== DG 20:0_22:6 ==

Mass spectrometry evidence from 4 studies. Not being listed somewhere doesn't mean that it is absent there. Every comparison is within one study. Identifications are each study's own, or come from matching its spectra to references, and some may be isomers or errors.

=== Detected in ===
* liver (Mus musculus); 2 studies
* heart (Mus musculus); 1 study
* liver tumor (Mus musculus); 1 study

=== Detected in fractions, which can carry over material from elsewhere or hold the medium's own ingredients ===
* SH-SY5Y cells, endolysosomes (Homo sapiens); 1 study

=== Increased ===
* high fat diet vs control diet, both PBS injected, in liver of adult male C57BL/6N mice: 3.2-fold (n=4)